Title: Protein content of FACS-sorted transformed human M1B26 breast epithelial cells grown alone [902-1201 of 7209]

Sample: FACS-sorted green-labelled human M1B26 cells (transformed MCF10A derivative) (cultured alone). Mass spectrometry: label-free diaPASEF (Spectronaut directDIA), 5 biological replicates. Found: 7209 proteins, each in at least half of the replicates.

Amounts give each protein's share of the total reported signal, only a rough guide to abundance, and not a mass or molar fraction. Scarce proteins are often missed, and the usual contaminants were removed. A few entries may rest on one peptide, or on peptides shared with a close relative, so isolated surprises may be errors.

Rank,Gene name,Description,Abundance (ppm),Seen in
902,ANXA8,Annexin A8,200,5/5
903,DNAJA1,DnaJ homolog subfamily A member 1,200,5/5
904,MRPL22,Large ribosomal subunit protein uL22m,190,5/5
905,GHITM,Growth hormone-inducible transmembrane protein,190,5/5
906,UGGT1,UDP-glucose:glycoprotein glucosyltransferase 1,190,5/5
907,GLS,"Glutaminase kidney isoform, mitochondrial",190,5/5
908,NIPSNAP3A,Protein NipSnap homolog 3A,190,5/5
909,UAP1,UDP-N-acetylhexosamine pyrophosphorylase,190,5/5
910,PSMD1,26S proteasome non-ATPase regulatory subunit 1,190,5/5
911,ABCF1,ATP-binding cassette sub-family F member 1,190,5/5
912,CTSC,Dipeptidyl peptidase 1,190,5/5
913,ETHE1,"Persulfide dioxygenase ETHE1, mitochondrial",190,5/5
914,COX7A2,"Cytochrome c oxidase subunit 7A2, mitochondrial",190,5/5
915,BPNT1,"3'(2'),5'-bisphosphate nucleotidase 1",190,5/5
916,HDHD5,Haloacid dehalogenase-like hydrolase domain-containing 5,190,5/5
917,EIF3G,Eukaryotic translation initiation factor 3 subunit G,190,5/5
918,CORO1B,Coronin-1B,190,5/5
919,HPRT1,Hypoxanthine-guanine phosphoribosyltransferase,190,5/5
920,MCCC1,"Methylcrotonoyl-CoA carboxylase subunit alpha, mitochondrial",190,5/5
921,ARPC1A,Actin-related protein 2/3 complex subunit 1A,190,5/5
922,NCLN,BOS complex subunit NCLN,190,5/5
923,AP2M1,AP-2 complex subunit mu,190,5/5
924,SNX1,Sorting nexin-1,190,5/5
925,ANXA4,Annexin A4,190,5/5
926,CAB39,Calcium-binding protein 39,190,5/5
927,ATAD1,Outer mitochondrial transmembrane helix translocase,190,5/5
928,ANXA7,Annexin A7,190,5/5
929,CARMIL2,"Capping protein, Arp2/3 and myosin-I linker protein 2",190,5/5
930,PES1,Pescadillo homolog,190,5/5
931,PSIP1,PC4 and SFRS1-interacting protein,190,5/5
932,SRP72,Signal recognition particle subunit SRP72,190,5/5
933,DLD,"Dihydrolipoyl dehydrogenase, mitochondrial",190,5/5
934,PBDC1,Protein PBDC1,190,5/5
935,AHNAK2,Protein AHNAK2,190,5/5
936,SRSF5,Serine/arginine-rich splicing factor 5,190,5/5
937,HNRNPUL2,Heterogeneous nuclear ribonucleoprotein U-like protein 2,190,5/5
938,PGRMC1,Membrane-associated progesterone receptor component 1,190,5/5
939,TRIM25,E3 ubiquitin/ISG15 ligase TRIM25,190,5/5
940,RRP12,RRP12-like protein,190,5/5
941,TECR,Very-long-chain enoyl-CoA reductase,190,5/5
942,SAMM50,Sorting and assembly machinery component 50 homolog,190,5/5
943,LRRC47,Leucine-rich repeat-containing protein 47,190,5/5
944,PPAT,Amidophosphoribosyltransferase,190,5/5
945,DPYSL3,Dihydropyrimidinase-related protein 3,190,5/5
946,PCBP1,Poly(rC)-binding protein 1,190,5/5
947,MYO1C,Unconventional myosin-Ic,190,5/5
948,LIMA1,LIM domain and actin-binding protein 1,190,5/5
949,NNT,"NAD(P) transhydrogenase, mitochondrial",190,5/5
950,PRPS1,Ribose-phosphate pyrophosphokinase 1,190,5/5
951,EBNA1BP2,Probable rRNA-processing protein EBP2,190,5/5
952,ADSL,Adenylosuccinate lyase,190,5/5
953,CHORDC1,Cysteine and histidine-rich domain-containing protein 1,190,5/5
954,EIF3K,Eukaryotic translation initiation factor 3 subunit K,190,5/5
955,GFM1,"Elongation factor G, mitochondrial",180,5/5
956,GPS1,COP9 signalosome complex subunit 1,180,5/5
957,CAPRIN1,Caprin-1,180,5/5
958,HSD17B12,Very-long-chain 3-oxoacyl-CoA reductase,180,5/5
959,MANF,Mesencephalic astrocyte-derived neurotrophic factor,180,5/5
960,SRI,Sorcin,180,5/5
961,ANXA11,Annexin A11,180,5/5
962,ARHGAP1,Rho GTPase-activating protein 1,180,5/5
963,PREP,Prolyl endopeptidase,180,5/5
964,CNP,"2',3'-cyclic-nucleotide 3'-phosphodiesterase",180,5/5
965,MAP2K3,Dual specificity mitogen-activated protein kinase kinase 3,180,5/5
966,GAR1,H/ACA ribonucleoprotein complex subunit 1,180,5/5
967,IPO9,Importin-9,180,5/5
968,CTPS1,CTP synthase 1,180,5/5
969,AIMP2,Aminoacyl tRNA synthase complex-interacting multifunctional protein 2,180,5/5
970,F11R,Junctional adhesion molecule A,180,5/5
971,TOP2B,DNA topoisomerase 2-beta,180,5/5
972,NDUFAF2,NADH dehydrogenase [ubiquinone] 1 alpha subcomplex assembly factor 2,180,5/5
973,DNPH1,5-hydroxymethyl-dUMP N-hydrolase,180,5/5
974,GNAI3,Guanine nucleotide-binding protein G(i) subunit alpha-3,180,5/5
975,GNPDA1,Glucosamine-6-phosphate deaminase 1,180,5/5
976,ACOT13,Acyl-coenzyme A thioesterase 13,180,5/5
977,NDUFA9,"NADH dehydrogenase [ubiquinone] 1 alpha subcomplex subunit 9, mitochondrial",180,5/5
978,EIF2A,Eukaryotic translation initiation factor 2A,180,5/5
979,NDUFS2,"NADH dehydrogenase [ubiquinone] iron-sulfur protein 2, mitochondrial",180,5/5
980,DNAJC7,DnaJ homolog subfamily C member 7,180,5/5
981,PADI2,Protein-arginine deiminase type-2,180,5/5
982,SLC25A1,"Tricarboxylate transport protein, mitochondrial",180,5/5
983,TES,Testin,180,5/5
984,NSDHL,"Sterol-4-alpha-carboxylate 3-dehydrogenase, decarboxylating",180,5/5
985,DIAPH1,Protein diaphanous homolog 1,180,5/5
986,PSME3,Proteasome activator complex subunit 3,180,5/5
987,ANP32E,Acidic leucine-rich nuclear phosphoprotein 32 family member E,180,5/5
988,DENR,Density-regulated protein,180,5/5
989,MRPS5,Small ribosomal subunit protein uS5m,180,5/5
990,NDUFB9,NADH dehydrogenase [ubiquinone] 1 beta subcomplex subunit 9,180,5/5
991,EIF4G2,Eukaryotic translation initiation factor 4 gamma 2,180,5/5
992,TJP2,Tight junction protein 2,180,5/5
993,TNKS1BP1,182 kDa tankyrase-1-binding protein,180,5/5
994,MCM5,DNA replication licensing factor MCM5,180,5/5
995,RRBP1,Ribosome-binding protein 1,180,5/5
996,SCRIB,Protein scribble homolog,180,5/5
997,RPA1,Replication protein A 70 kDa DNA-binding subunit,180,5/5
998,RAB34,Ras-related protein Rab-34,180,5/5
999,EHD3,EH domain-containing protein 3,180,5/5
1000,PYGL,"Glycogen phosphorylase, liver form",180,5/5
1001,UBA2,SUMO-activating enzyme subunit 2,180,5/5
1002,SRP68,Signal recognition particle subunit SRP68,180,5/5
1003,ATP6V1B2,"V-type proton ATPase subunit B, brain isoform",180,5/5
1004,XPOT,Exportin-T,180,5/5
1005,FXR1,RNA-binding protein FXR1,180,5/5
1006,MAT2B,Methionine adenosyltransferase 2 subunit beta,180,5/5
1007,MVP,Major vault protein,180,5/5
1008,RRS1,Ribosome biogenesis regulatory protein homolog,180,5/5
1009,DDX19A,ATP-dependent RNA helicase DDX19A,180,5/5
1010,COPZ1,Coatomer subunit zeta-1,180,5/5
1011,NDUFS8,"NADH dehydrogenase [ubiquinone] iron-sulfur protein 8, mitochondrial",180,5/5
1012,CSNK2B,Casein kinase II subunit beta,180,5/5
1013,NIT2,Omega-amidase NIT2,180,5/5
1014,FDFT1,Squalene synthase,170,5/5
1015,MT-CO1,Cytochrome c oxidase subunit 1,170,5/5
1016,NDUFB10,NADH dehydrogenase [ubiquinone] 1 beta subcomplex subunit 10,170,5/5
1017,CDV3,Protein CDV3 homolog,170,5/5
1018,ARL6IP5,PRA1 family protein 3,170,5/5
1019,MRPS22,Small ribosomal subunit protein mS22,170,5/5
1020,IPO5,Importin-5,170,5/5
1021,HP1BP3,Heterochromatin protein 1-binding protein 3,170,5/5
1022,IVD,"Isovaleryl-CoA dehydrogenase, mitochondrial",170,5/5
1023,TMED5,Transmembrane emp24 domain-containing protein 5,170,5/5
1024,RRM1,Ribonucleoside-diphosphate reductase large subunit,170,5/5
1025,RPL37A,Large ribosomal subunit protein eL43,170,5/5
1026,FARSB,Phenylalanine--tRNA ligase beta subunit,170,5/5
1027,C3,Complement C3,170,5/5
1028,GNA11,Guanine nucleotide-binding protein subunit alpha-11,170,5/5
1029,TNPO1,Transportin-1,170,5/5
1030,PPP2R2A,Serine/threonine-protein phosphatase 2A 55 kDa regulatory subunit B alpha isoform,170,5/5
1031,RANGAP1,Ran GTPase-activating protein 1,170,5/5
1032,SF3A2,Splicing factor 3A subunit 2,170,5/5
1033,NDUFB3,NADH dehydrogenase [ubiquinone] 1 beta subcomplex subunit 3,170,5/5
1034,HMGCS1,"Hydroxymethylglutaryl-CoA synthase, cytoplasmic",170,5/5
1035,PRKAR2A,cAMP-dependent protein kinase type II-alpha regulatory subunit,170,5/5
1036,CDC5L,Cell division cycle 5-like protein,170,5/5
1037,TWF1,Twinfilin-1,170,5/5
1038,CAPZA1,F-actin-capping protein subunit alpha-1,170,5/5
1039,IMPDH1,Inosine-5'-monophosphate dehydrogenase 1,170,5/5
1040,PMVK,Phosphomevalonate kinase,170,5/5
1041,RALY,RNA-binding protein Raly,170,5/5
1042,SLC25A12,"Electrogenic aspartate/glutamate antiporter SLC25A12, mitochondrial",170,5/5
1043,MRM3,"rRNA methyltransferase 3, mitochondrial",170,5/5
1044,GGH,Gamma-glutamyl hydrolase,170,5/5
1045,SEPTIN11,Septin-11,170,5/5
1046,NDRG1,Protein NDRG1,170,5/5
1047,RABGGTA,Geranylgeranyl transferase type-2 subunit alpha,170,5/5
1048,GRPEL1,"GrpE protein homolog 1, mitochondrial",170,5/5
1049,RBM39,RNA-binding protein 39,170,5/5
1050,PNPLA8,Calcium-independent phospholipase A2-gamma,170,5/5
1051,TXNRD1,"Thioredoxin reductase 1, cytoplasmic",170,5/5
1052,HDGFL2,Hepatoma-derived growth factor-related protein 2,170,5/5
1053,NR2C1,Nuclear receptor subfamily 2 group C member 1,170,4/5
1054,MRPL43,Large ribosomal subunit protein mL43,170,5/5
1055,HYOU1,Hypoxia up-regulated protein 1,170,5/5
1056,CYRIB,CYFIP-related Rac1 interactor B,170,5/5
1057,AK4,"Adenylate kinase 4, mitochondrial",170,5/5
1058,GSPT1,Eukaryotic peptide chain release factor GTP-binding subunit ERF3A,170,5/5
1059,MCCC2,"Methylcrotonoyl-CoA carboxylase beta chain, mitochondrial",170,5/5
1060,GET3,ATPase GET3,170,5/5
1061,CEBPZ,CCAAT/enhancer-binding protein zeta,170,5/5
1062,RAB11B,Ras-related protein Rab-11B,170,5/5
1063,ARF4,ADP-ribosylation factor 4,170,5/5
1064,ALCAM,CD166 antigen,170,5/5
1065,FDXR,"NADPH:adrenodoxin oxidoreductase, mitochondrial",170,5/5
1066,RHOA,Transforming protein RhoA,170,5/5
1067,SAE1,SUMO-activating enzyme subunit 1,170,5/5
1068,CD44,CD44 antigen,170,5/5
1069,PMPCA,Mitochondrial-processing peptidase subunit alpha,170,5/5
1070,UBE2K,Ubiquitin-conjugating enzyme E2 K,170,5/5
1071,SEC23A,Protein transport protein Sec23A,170,5/5
1072,LAD1,Ladinin-1,170,5/5
1073,PMM2,Phosphomannomutase 2,170,5/5
1074,EMD,Emerin,170,5/5
1075,TBCA,Tubulin-specific chaperone A,170,5/5
1076,ID1,DNA-binding protein inhibitor ID-1,170,5/5
1077,WWC3,Protein WWC3,170,5/5
1078,TRIP6,Thyroid receptor-interacting protein 6,170,5/5
1079,RRP9,U3 small nucleolar RNA-interacting protein 2,170,5/5
1080,PDLIM5,PDZ and LIM domain protein 5,170,5/5
1081,DNAJC3,DnaJ homolog subfamily C member 3,170,5/5
1082,EMG1,Ribosomal RNA small subunit methyltransferase NEP1,170,5/5
1083,USP10,Ubiquitin carboxyl-terminal hydrolase 10,170,5/5
1084,UBAP2L,Ubiquitin-associated protein 2-like,170,5/5
1085,HUWE1,E3 ubiquitin-protein ligase HUWE1,160,5/5
1086,PDLIM1,PDZ and LIM domain protein 1,160,5/5
1087,SLK,STE20-like serine/threonine-protein kinase,160,5/5
1088,ELAC2,Zinc phosphodiesterase ELAC protein 2,160,5/5
1089,TIAL1,Nucleolysin TIAR,160,5/5
1090,WDR12,Ribosome biogenesis protein WDR12,160,5/5
1091,RAB21,Ras-related protein Rab-21,160,5/5
1092,SP100,Nuclear autoantigen Sp-100,160,5/5
1093,GNB1,Guanine nucleotide-binding protein G(I)/G(S)/G(T) subunit beta-1,160,5/5
1094,SBDS,Ribosome maturation protein SBDS,160,5/5
1095,NOMO3/NOMO2,BOS complex subunit NOMO3,160,5/5
1096,SLC1A5,Neutral amino acid transporter B(0),160,5/5
1097,ITGA5,Integrin alpha-5,160,5/5
1098,LAMP1,Lysosome-associated membrane glycoprotein 1,160,5/5
1099,RABL3,Rab-like protein 3,160,5/5
1100,SAFB,Scaffold attachment factor B1,160,5/5
1101,ALDH18A1,Delta-1-pyrroline-5-carboxylate synthase,160,5/5
1102,KTN1,Kinectin,160,5/5
1103,PSMD5,26S proteasome non-ATPase regulatory subunit 5,160,5/5
1104,SAR1A,Small COPII coat GTPase SAR1A,160,5/5
1105,FAM162A,Protein FAM162A,160,5/5
1106,CALD1,Caldesmon,160,5/5
1107,NSUN2,RNA cytosine C(5)-methyltransferase NSUN2,160,5/5
1108,CLUH,Clustered mitochondria protein homolog,160,5/5
1109,HACD3,Very-long-chain (3R)-3-hydroxyacyl-CoA dehydratase 3,160,5/5
1110,UMPS,Uridine 5'-monophosphate synthase,160,5/5
1111,NCBP1,Nuclear cap-binding protein subunit 1,160,5/5
1112,CAVIN2,Caveolae-associated protein 2,160,5/5
1113,HRAS,GTPase HRas,160,5/5
1114,SF3A3,Splicing factor 3A subunit 3,160,5/5
1115,AP1B1,AP-1 complex subunit beta-1,160,5/5
1116,OPA1,"Dynamin-like GTPase OPA1, mitochondrial",160,5/5
1117,HEXB,Beta-hexosaminidase subunit beta,160,5/5
1118,SLC38A1,Sodium-coupled neutral amino acid symporter 1,160,5/5
1119,PABPN1,Polyadenylate-binding protein 2,160,5/5
1120,STK3,Serine/threonine-protein kinase 3,160,5/5
1121,MRPL12,Large ribosomal subunit protein bL12m,160,5/5
1122,RPS27,Small ribosomal subunit protein eS27,160,5/5
1123,MRPL21,Large ribosomal subunit protein bL21m,160,5/5
1124,RCC1,Regulator of chromosome condensation,160,5/5
1125,NDUFS5,NADH dehydrogenase [ubiquinone] iron-sulfur protein 5,160,5/5
1126,SMC1A,Structural maintenance of chromosomes protein 1A,160,5/5
1127,MRPL16,Large ribosomal subunit protein uL16m,160,5/5
1128,MRPS15,Small ribosomal subunit protein uS15m,160,5/5
1129,PDS5A,Sister chromatid cohesion protein PDS5 homolog A,160,5/5
1130,TCEA1,Transcription elongation factor A protein 1,160,5/5
1131,S100A16,Protein S100-A16,160,5/5
1132,MRPS34,Small ribosomal subunit protein mS34,160,5/5
1133,DARS2,"Aspartate--tRNA ligase, mitochondrial",160,5/5
1134,ERP29,Endoplasmic reticulum resident protein 29,160,5/5
1135,DPM1,Dolichol-phosphate mannosyltransferase subunit 1,160,5/5
1136,OCIAD2,OCIA domain-containing protein 2,160,5/5
1137,TUBB3,Tubulin beta-3 chain,160,5/5
1138,NAA10,N-alpha-acetyltransferase 10,160,5/5
1139,CTNND1,Catenin delta-1,160,5/5
1140,PPP3CA,Protein phosphatase 3 catalytic subunit alpha,160,5/5
1141,UPF1,Regulator of nonsense transcripts 1,160,5/5
1142,PGP,Glycerol-3-phosphate phosphatase,160,5/5
1143,S100A2,Protein S100-A2,160,5/5
1144,ACSL1,Long-chain-fatty-acid--CoA ligase 1,160,5/5
1145,PSMB5,Proteasome subunit beta type-5,160,5/5
1146,USO1,General vesicular transport factor p115,160,5/5
1147,SNRPE,Small nuclear ribonucleoprotein E,160,5/5
1148,SMC2,Structural maintenance of chromosomes protein 2,160,5/5
1149,REXO2,"Oligoribonuclease, mitochondrial",160,5/5
1150,CIAPIN1,Anamorsin,160,5/5
1151,H1-2,Histone H1.2,160,5/5
1152,ERLIN1,Erlin-1,150,5/5
1153,PWP1,Periodic tryptophan protein 1 homolog,150,5/5
1154,KPNA6,Importin subunit alpha-7,150,5/5
1155,MAGOHB,Protein mago nashi homolog 2,150,5/5
1156,MYOF,Myoferlin,150,5/5
1157,SNX17,Sorting nexin-17,150,5/5
1158,CTBP1,C-terminal-binding protein 1,150,5/5
1159,ALDH1A3,Retinaldehyde dehydrogenase 3,150,5/5
1160,SNX3,Sorting nexin-3,150,5/5
1161,CHCHD3,MICOS complex subunit MIC19,150,5/5
1162,TMX3,Protein disulfide-isomerase TMX3,150,5/5
1163,NAP1L1,Nucleosome assembly protein 1-like 1,150,5/5
1164,XPO7,Exportin-7,150,5/5
1165,DDX42,ATP-dependent RNA helicase DDX42,150,5/5
1166,DDX47,Probable ATP-dependent RNA helicase DDX47,150,5/5
1167,TMEM109,Voltage-gated monoatomic cation channel TMEM109,150,5/5
1168,HSD17B10,3-hydroxyacyl-CoA dehydrogenase type-2,150,5/5
1169,ABCB8,Mitochondrial potassium channel ATP-binding subunit,150,5/5
1170,PWP2,Periodic tryptophan protein 2 homolog,150,5/5
1171,FKBP2,Peptidyl-prolyl cis-trans isomerase FKBP2,150,5/5
1172,MRRF,"Ribosome-recycling factor, mitochondrial",150,5/5
1173,RAB18,Ras-related protein Rab-18,150,5/5
1174,IGF2BP2,Insulin-like growth factor 2 mRNA-binding protein 2,150,5/5
1175,PRPF40A,Pre-mRNA-processing factor 40 homolog A,150,5/5
1176,NUP214,Nuclear pore complex protein Nup214,150,5/5
1177,ERO1A,ERO1-like protein alpha,150,5/5
1178,MRPL47,Large ribosomal subunit protein uL29m,150,5/5
1179,PPP5C,Serine/threonine-protein phosphatase 5,150,5/5
1180,EPS8L2,Epidermal growth factor receptor kinase substrate 8-like protein 2,150,5/5
1181,STK26,Serine/threonine-protein kinase 26,150,5/5
1182,NPC2,NPC intracellular cholesterol transporter 2,150,5/5
1183,SARS1,"Serine--tRNA ligase, cytoplasmic",150,5/5
1184,IDH3B,"Isocitrate dehydrogenase [NAD] subunit beta, mitochondrial",150,5/5
1185,HCFC1,Host cell factor 1,150,5/5
1186,FTH1,Ferritin heavy chain,150,5/5
1187,ESYT1,Extended synaptotagmin-1,150,5/5
1188,MRPL38,Large ribosomal subunit protein mL38,150,5/5
1189,UBA6,Ubiquitin-like modifier-activating enzyme 6,150,5/5
1190,CUL4B,Cullin-4B,150,5/5
1191,FAR1,Fatty acyl-CoA reductase 1,150,5/5
1192,SCCPDH,Saccharopine dehydrogenase-like oxidoreductase,150,5/5
1193,HMGN1,Non-histone chromosomal protein HMG-14,150,5/5
1194,SEC22B,Vesicle-trafficking protein SEC22b,150,5/5
1195,MYL6,Myosin light polypeptide 6,150,5/5
1196,RAD50,DNA repair protein RAD50,150,5/5
1197,TTC1,Tetratricopeptide repeat protein 1,150,5/5
1198,SEC11A,Signal peptidase complex catalytic subunit SEC11A,150,5/5
1199,AP1G1,AP-1 complex subunit gamma-1,150,5/5
1200,PRRC2C,Protein PRRC2C,150,5/5
1201,DPP3,Dipeptidyl peptidase 3,150,5/5